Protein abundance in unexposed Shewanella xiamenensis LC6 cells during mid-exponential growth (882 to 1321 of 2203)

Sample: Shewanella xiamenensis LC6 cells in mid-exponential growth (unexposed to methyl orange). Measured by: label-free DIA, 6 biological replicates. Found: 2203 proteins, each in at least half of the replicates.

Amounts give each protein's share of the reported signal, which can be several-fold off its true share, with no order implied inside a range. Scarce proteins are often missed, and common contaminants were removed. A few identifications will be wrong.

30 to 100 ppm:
acrB [PLJEAF_02876]; aHP1 [PLJEAF_04517]; ahpF [PLJEAF_03804]; argG [PLJEAF_00287]; aRO8 [PLJEAF_02223]; aroC [PLJEAF_01686]; aroG1 [PLJEAF_02055]; asnB [PLJEAF_01985]; aspB [PLJEAF_02608]; astE [PLJEAF_02449]; atoC [PLJEAF_04579]; azrR [PLJEAF_01116]; baeS [PLJEAF_00359]; bcp [PLJEAF_02881]; bDS1 [PLJEAF_03152]; caiD [PLJEAF_02865].
cas10 [PLJEAF_00051]; ccdA [PLJEAF_01543]; ccmE [PLJEAF_00266]; ccoI [PLJEAF_02470]; ccoN [PLJEAF_02475]; ccoO [PLJEAF_02474]; cheB1 [PLJEAF_01485]; cheR [PLJEAF_01441]; cheV [PLJEAF_01643]; citB [PLJEAF_02053]; clpA [PLJEAF_02074]; cmr6 [PLJEAF_00047]; cobB [PLJEAF_02824]; crr [PLJEAF_02152]; csm6 [PLJEAF_00043]; cspD [PLJEAF_02072].
cysE [PLJEAF_02205]; cysG2 [PLJEAF_01658]; cysM [PLJEAF_01103]; cysQ [PLJEAF_03104]; cysZ [PLJEAF_01782]; dapE [PLJEAF_02597]; dbpA [PLJEAF_03872]; dcp [PLJEAF_01611]; ddl [PLJEAF_02727]; degS [PLJEAF_00803]; dnaE [PLJEAF_03113]; dnaG [PLJEAF_03425]; dnaQ [PLJEAF_02261]; dusA [PLJEAF_00837]; dusC [PLJEAF_02758]; dut [PLJEAF_00515].
dxs [PLJEAF_03224]; eGL9 [PLJEAF_01019]; envC [PLJEAF_00085]; era [PLJEAF_03369]; exbB [PLJEAF_02931]; exeA [PLJEAF_03414]; fadI [PLJEAF_01677]; fadJ [PLJEAF_01678]; fadM [PLJEAF_00408]; fdhD [PLJEAF_04384]; fdhF [PLJEAF_03784]; fdx [PLJEAF_02212]; fghA [PLJEAF_02190]; fhlA [PLJEAF_01705]; fhs [PLJEAF_04128]; fixC [PLJEAF_00405].
flgA [PLJEAF_01439]; flgE [PLJEAF_01445]; flgK [PLJEAF_01451]; flgM [PLJEAF_01438]; flgT [PLJEAF_01434]; fliA [PLJEAF_01481]; fliF [PLJEAF_01463]; fliG [PLJEAF_01464]; fliM [PLJEAF_01470]; folE [PLJEAF_00512]; fpr [PLJEAF_03999]; ftsA [PLJEAF_00550]; ftsE [PLJEAF_04754]; ftsK [PLJEAF_02425]; gbpA [PLJEAF_01065]; ggt [PLJEAF_03993].
glnD [PLJEAF_03131]; glnE [PLJEAF_00994]; glnG [PLJEAF_00331]; glnK [PLJEAF_04011]; gltD [PLJEAF_03393]; glxK [PLJEAF_02998]; gndA [PLJEAF_02858]; gntR [PLJEAF_04333]; greB [PLJEAF_04509]; gspC [PLJEAF_00179]; gspJ [PLJEAF_00186]; hda [PLJEAF_01803]; hdfR [PLJEAF_02139]; hemG [PLJEAF_00020]; hemN [PLJEAF_04400]; hepA [PLJEAF_03107].
hflK [PLJEAF_00634]; hscB [PLJEAF_02210]; htpX [PLJEAF_02029]; hyaD [PLJEAF_02680]; hyaE [PLJEAF_02681]; hypC [PLJEAF_02685]; ibaG [PLJEAF_00796]; ilvB [PLJEAF_02220]; ilvD [PLJEAF_00434]; imp [PLJEAF_04232]; iorA [PLJEAF_04387]; iscR [PLJEAF_00082]; ispB [PLJEAF_01071]; ispE [PLJEAF_00924]; ispH [PLJEAF_01170]; kfrA [PLJEAF_03147].
kynA [PLJEAF_00370]; lacI [PLJEAF_00105]; ldhA [PLJEAF_03797]; lepB [PLJEAF_03371]; leuC [PLJEAF_00530]; lipB [PLJEAF_03630]; lolE [PLJEAF_02200]; lonB [PLJEAF_01305]; lpoA [PLJEAF_00310]; lptB [PLJEAF_00786]; lptC [PLJEAF_00788]; lptE [PLJEAF_03619]; lptF [PLJEAF_03347]; lpxC [PLJEAF_00552]; lpxM [PLJEAF_02689]; lpxP [PLJEAF_01008].
ltaE [PLJEAF_01358]; lutC [PLJEAF_03231]; macB [PLJEAF_03948]; maf [PLJEAF_00663]; maiA [PLJEAF_03089]; maoC [PLJEAF_04130]; menE [PLJEAF_03707]; menF [PLJEAF_04574]; merR [PLJEAF_02376]; mET17 [PLJEAF_03690]; metL1 [PLJEAF_00701]; minE [PLJEAF_02239]; mioC [PLJEAF_04646]; mnmA [PLJEAF_02067]; moaA [PLJEAF_00349]; moaC [PLJEAF_00350].
mobA [PLJEAF_04583]; modC [PLJEAF_00899]; mrcB [PLJEAF_01614]; mscS [PLJEAF_00146]; mshI1 [PLJEAF_00643]; mshL [PLJEAF_00647]; msrB [PLJEAF_02230]; mutM [PLJEAF_04587]; mutY [PLJEAF_01331]; nagB-II [PLJEAF_01202]; nagZ [PLJEAF_02194]; nanQ [PLJEAF_00587]; napH [PLJEAF_00377]; ndh [PLJEAF_01189]; nfnB [PLJEAF_02047]; nhaR [PLJEAF_03379].
nrdR [PLJEAF_01232]; nrfJ [PLJEAF_01371]; nudE [PLJEAF_00201]; ohrR [PLJEAF_03789]; oleB [PLJEAF_03022]; ompK [PLJEAF_03488]; orn [PLJEAF_04099]; pabA [PLJEAF_04078]; pAS [PLJEAF_03332]; pasT [PLJEAF_03274]; pcp [PLJEAF_03932]; pdxH [PLJEAF_01786]; pdxI [PLJEAF_03870]; pfaR [PLJEAF_03155]; pflA [PLJEAF_01769]; pgm [PLJEAF_02447].
phoD [PLJEAF_03962]; phoU [PLJEAF_03037]; pilM [PLJEAF_00290]; pilU [PLJEAF_01346]; pldB [PLJEAF_04619]; PLJEAF_00045; PLJEAF_00067; PLJEAF_00068; PLJEAF_00131; PLJEAF_00141; PLJEAF_00150; PLJEAF_00153; PLJEAF_00325; PLJEAF_00378; PLJEAF_00500; PLJEAF_00521.
PLJEAF_00613; PLJEAF_00666; PLJEAF_00732; PLJEAF_00747; PLJEAF_00761; PLJEAF_00763; PLJEAF_00830; PLJEAF_00873; PLJEAF_00887; PLJEAF_00892; PLJEAF_00913; PLJEAF_00920; PLJEAF_00943; PLJEAF_00964; PLJEAF_00972; PLJEAF_00982.
PLJEAF_00985; PLJEAF_00988; PLJEAF_01054; PLJEAF_01090; PLJEAF_01224; PLJEAF_01302; PLJEAF_01337; PLJEAF_01353; PLJEAF_01373; PLJEAF_01374; PLJEAF_01382; PLJEAF_01419; PLJEAF_01420; PLJEAF_01430; PLJEAF_01431; PLJEAF_01432.
PLJEAF_01510; PLJEAF_01526; PLJEAF_01534; PLJEAF_01537; PLJEAF_01572; PLJEAF_01592; PLJEAF_01650; PLJEAF_01661; PLJEAF_01672; PLJEAF_01690; PLJEAF_01695; PLJEAF_01719; PLJEAF_01802; PLJEAF_01815; PLJEAF_01854; PLJEAF_01868.
PLJEAF_01876; PLJEAF_01880; PLJEAF_01905; PLJEAF_01924; PLJEAF_01961; PLJEAF_02048; PLJEAF_02051; PLJEAF_02118; PLJEAF_02120; PLJEAF_02149; PLJEAF_02192; PLJEAF_02248; PLJEAF_02353; PLJEAF_02393; PLJEAF_02395; PLJEAF_02399.
PLJEAF_02463; PLJEAF_02494; PLJEAF_02501; PLJEAF_02639; PLJEAF_02716; PLJEAF_02719; PLJEAF_02741; PLJEAF_02852; PLJEAF_02926; PLJEAF_02988; PLJEAF_03009; PLJEAF_03024; PLJEAF_03148; PLJEAF_03182; PLJEAF_03310; PLJEAF_03320.
PLJEAF_03321; PLJEAF_03415; PLJEAF_03417; PLJEAF_03445; PLJEAF_03460; PLJEAF_03493; PLJEAF_03557; PLJEAF_03597; PLJEAF_03617; PLJEAF_03639; PLJEAF_03654; PLJEAF_03672; PLJEAF_03791; PLJEAF_03844; PLJEAF_03963; PLJEAF_03991.
PLJEAF_04055; PLJEAF_04059; PLJEAF_04079; PLJEAF_04106; PLJEAF_04112; PLJEAF_04149; PLJEAF_04150; PLJEAF_04155; PLJEAF_04170; PLJEAF_04187; PLJEAF_04224; PLJEAF_04244; PLJEAF_04304; PLJEAF_04348; PLJEAF_04352; PLJEAF_04425.
PLJEAF_04441; PLJEAF_04443; PLJEAF_04526; PLJEAF_04568; PLJEAF_04569; PLJEAF_04578; PLJEAF_04618; PLJEAF_04625; PLJEAF_05052; PLJEAF_05063; PLJEAF_05081; PLJEAF_05083; PLJEAF_05088; PLJEAF_05120; PLJEAF_05129; PLJEAF_05167.
pntB [PLJEAF_01013]; potD [PLJEAF_03438]; ppnP [PLJEAF_00336]; pqiB [PLJEAF_02095]; priC [PLJEAF_02941]; prkB [PLJEAF_03891]; prmA [PLJEAF_04294]; proB [PLJEAF_03665]; pseB [PLJEAF_01409]; pseH [PLJEAF_01421]; pseI [PLJEAF_01425]; pspF [PLJEAF_02953]; pstB [PLJEAF_03038]; pth [PLJEAF_03609]; ptrB [PLJEAF_00164]; puuD [PLJEAF_03441].
pyrB [PLJEAF_03409]; queF [PLJEAF_03150]; radA [PLJEAF_03478]; rbbA [PLJEAF_02889]; recB [PLJEAF_02164]; recD [PLJEAF_02163]; recJ [PLJEAF_03808]; ribA [PLJEAF_01849]; ribC [PLJEAF_01234]; ribD [PLJEAF_01233]; ribF [PLJEAF_01166]; rlmA [PLJEAF_01962]; rlmC [PLJEAF_03787]; rlmH [PLJEAF_03623]; rlmJ [PLJEAF_04535]; rlmL [PLJEAF_02906].
rluC [PLJEAF_01967]; rmf [PLJEAF_02902]; rnc [PLJEAF_03370]; rnhB [PLJEAF_03114]; rnk [PLJEAF_02827]; rnr [PLJEAF_00811]; rosB [PLJEAF_04052]; rpe [PLJEAF_00302]; rpsQ [PLJEAF_00248]; rraA [PLJEAF_02249]; rraB [PLJEAF_04120]; rseP [PLJEAF_03121]; rsmA [PLJEAF_01082]; rsmB [PLJEAF_02729]; rssA [PLJEAF_01844]; rsxB [PLJEAF_02641].
rsxC [PLJEAF_02642]; ruvB [PLJEAF_02561]; ruvC [PLJEAF_02563]; ruvX [PLJEAF_01349]; sapF [PLJEAF_02958]; sbcC [PLJEAF_01838]; sdhB [PLJEAF_04290]; secF [PLJEAF_01656]; selO [PLJEAF_04350]; serC [PLJEAF_02545]; slpA [PLJEAF_02768]; slyX [PLJEAF_01056]; tag [PLJEAF_04545]; tatA [PLJEAF_00575]; tesB [PLJEAF_02849]; thiL [PLJEAF_01239].
tPR [PLJEAF_04432]; trkA [PLJEAF_00022]; trmB [PLJEAF_01332]; trmD [PLJEAF_03358]; trmJ [PLJEAF_02204]; trpA [PLJEAF_01730]; trpB [PLJEAF_01731]; trpD [PLJEAF_01733]; tsaE [PLJEAF_04091]; ttcA [PLJEAF_02465]; ttrA [PLJEAF_00741]; tupC [PLJEAF_04582]; tyrS [PLJEAF_03400]; ubiC [PLJEAF_00154]; ubiF [PLJEAF_03610]; ubiG [PLJEAF_00338].
ubiX [PLJEAF_00956]; ung [PLJEAF_01070]; uvrB [PLJEAF_02633]; uvrC [PLJEAF_02896]; xthA [PLJEAF_01720]; yajL [PLJEAF_03338]; ybcJ [PLJEAF_02923]; ybeY [PLJEAF_03613]; ydfG [PLJEAF_00624]; yeaC [PLJEAF_02556]; yebA [PLJEAF_03315]; yegD [PLJEAF_02125]; yejK [PLJEAF_02115]; yghX [PLJEAF_03774]; yhbY [PLJEAF_03591]; yifE [PLJEAF_02138].
yjjI [PLJEAF_02542]; ylaK [PLJEAF_04114]; yliI [PLJEAF_00851]; ypwA [PLJEAF_03341]; yvgK [PLJEAF_04383]; zapB [PLJEAF_04345]; zapE [PLJEAF_00805]; zntR [PLJEAF_04245].

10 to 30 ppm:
chrR; efeB; moeB; PLJEAF_00357; PLJEAF_03277; PLJEAF_03556; PLJEAF_03569; PLJEAF_03726; PLJEAF_03817; PLJEAF_05110; PLJEAF_05161; pvdQ; ubiJ; waaA; ycjX; yjjX.